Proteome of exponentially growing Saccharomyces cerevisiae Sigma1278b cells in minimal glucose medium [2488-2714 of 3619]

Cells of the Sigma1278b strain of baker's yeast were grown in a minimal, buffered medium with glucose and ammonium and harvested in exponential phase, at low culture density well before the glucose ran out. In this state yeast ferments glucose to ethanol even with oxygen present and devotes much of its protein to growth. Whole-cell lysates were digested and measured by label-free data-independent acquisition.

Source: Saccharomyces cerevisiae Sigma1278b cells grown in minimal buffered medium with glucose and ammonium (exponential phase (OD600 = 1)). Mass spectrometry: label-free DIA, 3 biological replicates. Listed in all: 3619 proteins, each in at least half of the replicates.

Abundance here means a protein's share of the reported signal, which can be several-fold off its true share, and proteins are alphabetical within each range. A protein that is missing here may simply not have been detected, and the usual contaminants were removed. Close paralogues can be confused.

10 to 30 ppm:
ABZ1 (Aminodeoxychorismate synthase) [P37254]; AIM4 (Altered inheritance of mitochondria protein 4) [P38305]; ALY1 (Arrestin-related trafficking adapter 6) [P36117]; ARE2 (Sterol O-acyltransferase 2) [P53629]; ASM4 (Nucleoporin ASM4) [Q05166]; ATG38 (PtdIns3K complex I subunit atg38) [Q05789]; ATG42 (Vacuolar serine-type carboxypeptidase ATG42) [P38109]; ATP17 (ATP synthase subunit f, mitochondrial) [Q06405]; BCS1 (Mitochondrial chaperone BCS1) [P32839]; BEM2 (GTPase-activating protein BEM2/IPL2) [P39960].
BIO3 (Adenosylmethionine-8-amino-7-oxononanoate aminotransferase) [P50277]; BLI1 (Biogenesis of lysosome-related organelles complex 1 subunit BLI1) [P35727]; BNA4 (Kynurenine 3-monooxygenase) [P38169]; BOL2 (BolA-like protein 2) [P53082]; BRR2 (Pre-mRNA-splicing helicase BRR2) [P32639]; BUD13 (Pre-mRNA-splicing factor CWC26) [P46947]; BYE1 (Transcription factor BYE1) [P36106]; CAB3 (Coenzyme A biosynthesis protein 3) [P36076]; CAF4 (CCR4-associated factor 4) [P36130]; CDC39 (General negative regulator of transcription subunit 1) [P25655].
CHD1 (Chromo domain-containing protein 1) [P32657]; CIR2 (Probable electron transfer flavoprotein-ubiquinone oxidoreductase, mitochondrial) [Q08822]; CLP1 (mRNA cleavage and polyadenylation factor CLP1) [Q08685]; CMK1 (Calcium/calmodulin-dependent protein kinase I) [P27466]; CNL1 (Biogenesis of lysosome-related organelles complex 1 subunit CNL1) [Q06333]; CNM67 (Chaotic nuclear migration protein 67) [P53865]; COG7 (Conserved oligomeric Golgi complex subunit 7) [P53195]; COQ1 (Hexaprenyl pyrophosphate synthase, mitochondrial) [P18900]; COQ9 (Ubiquinone biosynthesis protein COQ9, mitochondrial) [Q05779]; COX14 (Cytochrome c oxidase assembly protein COX14) [P39103].
CRG1 (Probable S-adenosylmethionine-dependent methyltransferase CRG1) [P38892]; CSE2 (Mediator of RNA polymerase II transcription subunit 9) [P33308]; CSS1 (Secreted protein CSS1) [P40442]; CTK3 (CTD kinase subunit gamma) [P46963]; CTM1 (Cytochrome c lysine N-methyltransferase 1) [P38818]; CTR86 (Ataxin-10 homolog) [P25355]; CUS2 (Cold sensitive U2 snRNA suppressor 2) [P53830]; CWH43 (Protein CWH43) [P25618]; CYR1 (Adenylate cyclase) [P08678]; DBF2 (Cell cycle protein kinase DBF2) [P22204].
DCN1 (Defective in cullin neddylation protein 1) [Q12395]; DIB1 (Spliceosomal protein DIB1) [Q06819]; ECM21 (Protein ECM21) [P38167]; ECM25 (Protein ECM25) [P32525]; EFM2 (Protein-lysine N-methyltransferase EFM2) [P38347]; ELO3 (Fatty acid elongase 3) [P40319]; EMI1 (Early meiotic induction protein 1) [Q04406]; EPS1 (ER-retained PMA1-suppressing protein 1) [P40557]; ERG3 (Delta(7)-sterol 5(6)-desaturase ERG3) [P32353]; ERG7 (Lanosterol synthase ERG7) [P38604].
ERG9 (Squalene synthase ERG9) [P29704]; ERP4 (Protein ERP4) [Q12450]; EXO84 (Exocyst complex component EXO84) [P38261]; FAT1 (Very long-chain fatty acid transport protein) [P38225]; FCY2 (Purine-cytosine permease FCY2) [P17064]; FDO1 (Protein FDO1) [P40214]; FKH2 (Fork head protein homolog 2) [P41813]; FLC2 (Flavin carrier protein 2) [P39719]; FMP33 (Mitochondrial membrane protein FMP33) [P46998]; FMP45 (SUR7 family protein FMP45) [Q07651].
FPK1 (Flippase kinase 1) [P53739]; GAL3 (Protein GAL3) [P13045]; GCD2 (Translation initiation factor eIF2B subunit delta) [P12754]; GDA1 (Guanosine-diphosphatase) [P32621]; GFD1 (mRNA transport factor GFD1) [Q04839]; GNP1 (High-affinity glutamine permease) [P48813]; GOS1 (Golgi SNAP receptor complex member 1) [P38736]; GPN3 (GPN-loop GTPase 3) [Q06543]; GTF1 (Glutamyl-tRNA(Gln) amidotransferase subunit F, mitochondrial) [P53260]; HAP2 (Transcriptional activator HAP2) [P06774].
HBN1 (Putative nitroreductase HBN1) [Q96VH4]; HLJ1 (Protein HLJ1) [P48353]; HPA2 (Histone acetyltransferase HPA2) [Q06592]; HPF1 (Haze protective factor 1) [Q05164]; HPR1 (THO complex subunit HPR1) [P17629]; HTL1 (High temperature lethal protein 1) [Q9URQ5]; HUA1 (Proline-rich protein HUA1) [P40325]; HXT3 (Low-affinity glucose transporter HXT3) [P32466]; IFA38 (Very-long-chain 3-oxoacyl-CoA reductase) [P38286]; IKI1 (Elongator complex protein 5) [P38874].
INP53 (Polyphosphatidylinositol phosphatase INP53) [Q12271]; JSN1 (Protein JSN1) [P47135]; KCS1 (Inositol hexakisphosphate kinase 1) [Q12494]; KEL2 (Kelch repeat-containing protein 2) [P50090]; KEX1 (Pheromone-processing carboxypeptidase KEX1) [P09620]; KIN1 (Serine/threonine protein kinase KIN1) [P13185]; KSS1 (Mitogen-activated protein kinase KSS1) [P14681]; LCB2 (Serine palmitoyltransferase 2) [P40970]; MCD1 (Sister chromatid cohesion protein 1) [Q12158]; MCX1 (ATP-dependent clpX-like chaperone, mitochondrial) [P38323].
MCY1 (Putative mitochondrial cysteine synthase) [P53206]; MED8 (Mediator of RNA polymerase II transcription subunit 8) [P38304]; MET4 (Transcriptional activator of sulfur metabolism MET4) [P32389]; MOD5 (tRNA dimethylallyltransferase) [P07884]; MPD1 (Protein disulfide-isomerase MPD1) [Q12404]; MPE1 (Protein MPE1) [P35728]; MPS1 (Serine/threonine-protein kinase MPS1) [P54199]; MRM2 (rRNA methyltransferase 2, mitochondrial) [P53123]; MRPL23 (Large ribosomal subunit protein uL13m) [Q12487]; MRPL32 (Large ribosomal subunit protein bL32m) [P25348].
MRPL4 (Large ribosomal subunit protein uL29m) [P36517]; MRS1 (Mitochondrial RNA-splicing protein MRS1) [P07266]; MRX12 (MIOREX complex component 12) [P47084]; MSB3 (GTPase-activating protein GYP3) [P48566]; MSN5 (Protein MSN5) [P52918]; MUK1 (Protein MUK1) [Q02866]; MUM2 (Protein MUM2) [P38236]; NGG1 (SAGA complex subunit NGG1) [P32494]; NGL1 (RNA exonuclease NGL1) [Q08213]; NHA1 (Na(+)/H(+) antiporter) [Q99271].
NOP8 (60S ribosome subunit biogenesis protein NOP8) [Q08287]; NSG2 (Protein NSG2) [P53898]; NTE1 (Lysophospholipase NTE1) [Q04958]; OYE3 (NADPH dehydrogenase 3) [P41816]; PAI3 (Protease A inhibitor 3) [P01094]; PBY1 (Probable tubulin--tyrosine ligase PBY1) [P38254]; PET123 (Small ribosomal subunit protein mS26) [P17558]; PEX13 (Peroxisomal membrane protein PEX13) [P80667]; PHO23 (Transcriptional regulatory protein PHO23) [P50947]; PIH1 (Protein interacting with Hsp90 1) [P38768].
PKC1 (Protein kinase C-like 1) [P24583]; PMT1 (Dolichyl-phosphate-mannose--protein mannosyltransferase 1) [P33775]; POL32 (DNA polymerase delta subunit 3) [P47110]; POM152 (Nucleoporin POM152) [P39685]; PRM5 (Pheromone-regulated membrane protein 5) [P40476]; PRP11 (Pre-mRNA-splicing factor PRP11) [Q07350]; PRP28 (Pre-mRNA-splicing ATP-dependent RNA helicase PRP28) [P23394]; PRR1 (Serine/threonine-protein kinase PRR1) [P28708]; PSF1 (DNA replication complex GINS protein PSF1) [Q12488]; PTH2 (Peptidyl-tRNA hydrolase 2) [P34222].
PTI1 (Protein PTI1) [P39927]; PXP2 (Peroxisomal protein 2) [P47148]; PXR1 (Protein PXR1) [P53335]; RAD3 (General transcription and DNA repair factor IIH helicase subunit XPD/RAD3) [P06839]; RAD33 (DNA repair protein RAD33) [Q04231]; RBS1 (RNA-binding suppressor of PAS kinase protein 1) [Q05672]; RFC4 (Replication factor C subunit 4) [P40339]; RGI2 (Respiratory growth induced protein 2) [P40188]; RIA1 (Ribosome assembly protein 1) [P53893]; RIM2 (Mitochondrial pyrimidine nucleotide transporter RIM2) [P38127].
RKM1 (Ribosomal lysine N-methyltransferase 1) [Q08961]; RKM5 (Ribosomal lysine N-methyltransferase 5) [Q12367]; RMD6 (Sporulation protein RMD6) [P39975]; RMR1 (Reduced meiotic recombination protein 1) [P53060]; RNH201 (Ribonuclease H2 subunit A) [P53942]; RRP43 (Exosome complex component RRP43) [P25359]; RSC2 (Chromatin structure-remodeling complex subunit RSC2) [Q06488]; RSC30 (Chromatin structure-remodeling complex protein RSC30) [P38781]; RSM18 (Small ribosomal subunit protein bS18m) [P40033]; RSM23 (Small ribosomal subunit protein mS29) [Q01163].
RTG3 (Retrograde regulation protein 3) [P38165]; RTR1 (RNA polymerase II subunit B1 CTD phosphatase RTR1) [P40084]; RXT2 (Transcriptional regulatory protein RXT2) [P38255]; SCS7 (Ceramide very long chain fatty acid hydroxylase SCS7) [Q03529]; SCT1 (Glycerol-3-phosphate O-acyltransferase 1) [P32784]; SDS24 (Protein SDS24) [P38314]; SEC12 (Guanine nucleotide-exchange factor SEC12) [P11655]; SEC62 (Translocation protein SEC62) [P21825]; SEC7 (ADP-ribosylation factor guanine nucleotide-exchange factor SEC7) [P11075]; SGF11 (SAGA complex subunit SGF11) [Q03067].
SHG1 (COMPASS component SHG1) [P38337]; SKG6 (Protein SKG6) [P32900]; SKI2 (Antiviral helicase SKI2) [P35207]; SLC1 (1-acyl-sn-glycerol-3-phosphate acyltransferase) [P33333]; SLF1 (Protein SLF1) [Q12034]; SMY1 (Kinesin-related protein SMY1) [P32364]; SNN1 (Biogenesis of lysosome-related organelles complex 1 subunit SNN1) [P48232]; SPC1 (Signal peptidase complex subunit 1) [P46965]; SPC29 (Spindle pole component 29) [P33419]; SPE1 (Ornithine decarboxylase) [P08432].
SPG4 (Stationary phase protein 4) [Q04438]; SRN2 (Protein SRN2) [Q99176]; SSH4 (Protein SSH4) [P32343]; STE4 (Guanine nucleotide-binding protein subunit beta) [P18851]; STP22 (Suppressor protein STP22 of temperature-sensitive alpha-factor receptor and arginine permease) [P25604]; SUM1 (Suppressor of mar1-1 protein) [P46676]; SWC7 (SWR1-complex protein 7) [Q06707]; SWD3 (COMPASS component SWD3) [P38123]; SWI6 (Regulatory protein SWI6) [P09959]; TAF7 (Transcription initiation factor TFIID subunit 7) [Q05021].
TCB1 (Tricalbin-1) [Q12466]; TCO89 (Target of rapamycin complex 1 subunit TCO89) [Q08921]; THG1 (tRNA(His) guanylyltransferase) [P53215]; TIM22 (Mitochondrial import inner membrane translocase subunit TIM22) [Q12328]; TIM50 (Mitochondrial import inner membrane translocase subunit TIM50) [Q02776]; TIP20 (Protein transport protein TIP20) [P33891]; TMA64 (Translation machinery-associated protein 64) [Q04600]; TOF2 (Topoisomerase 1-associated factor 2) [Q02208]; TPO3 (Polyamine transporter 3) [Q06451]; TPT1 (tRNA 2'-phosphotransferase) [Q12272].
TRS31 (Trafficking protein particle complex subunit 31) [Q03337]; TRZ1 (Ribonuclease Z) [P36159]; TY2B-F/TY2B-GR2 (Transposon Ty2-F Gag-Pol polyprotein) [P0CX63]; TY4B-H (Transposon Ty4-H Gag-Pol polyprotein) [P0C2J7]; TYW1 (S-adenosyl-L-methionine-dependent tRNA 4-demethylwyosine synthase) [Q08960]; UME6 (Transcriptional regulatory protein UME6) [P39001]; UTP13 (U3 small nucleolar RNA-associated protein 13) [Q05946]; UTR1 (NAD(+) kinase) [P21373]; VBA4 (Vacuolar basic amino acid transporter 4) [Q04602]; VPS45 (Vacuolar protein sorting-associated protein 45) [P38932].
VPS5 (Vacuolar protein sorting-associated protein 5) [Q92331]; VTC5 (Vacuole transporter chaperone complex subunit 5) [P38966]; YAP1802 (Clathrin coat assembly protein AP180B) [P53309]; YAP6 (AP-1-like transcription factor YAP6) [Q03935]; YAT1 (Putative mitochondrial carnitine O-acetyltransferase) [P80235]; YBL081W (Uncharacterized protein YBL081W) [P38180]; YBR126W-A (Uncharacterized protein YBR126W-A) [Q8TGU7]; YCK3 (Casein kinase I homolog 3) [P39962]; YCL049C (Uncharacterized protein YCL049C) [P25577]; YDR381C-A (Uncharacterized mitochondrial outer membrane protein YDR381C-A) [Q3E6R5].
YDR391C (Uncharacterized protein YDR391C) [Q04170]; YDR444W (Putative lipase YDR444W) [Q04093]; YER079W (Uncharacterized protein YER079W) [P40052]; YER134C (Putative magnesium-dependent phosphatase YER134C) [P40081]; YGL185C (Putative 2-hydroxyacid dehydrogenase YGL185C) [P53100]; YGR250C (Uncharacterized RNA-binding protein YGR250C) [P53316]; YHL018W (Putative pterin-4-alpha-carbinolamine dehydratase) [P38744]; YHR097C (Uncharacterized protein YHR097C) [P38809]; YHR202W (Uncharacterized protein YHR202W) [P38887]; YIL108W (Putative zinc metalloproteinase YIL108W) [P40483].
YKL063C (Uncharacterized protein YKL063C) [P35725]; YMR114C (Abasic site processing protein YMR114C) [Q04471]; YMR209C (Uncharacterized protein YMR209C) [Q03648]; YND1 (Golgi apyrase) [P40009]; YNR021W (UPF0674 endoplasmic reticulum membrane protein YNR021W) [P53723]; YOR289W (Uncharacterized protein YOR289W) [Q12012]; ZDS1 (Protein ZDS1) [P50111].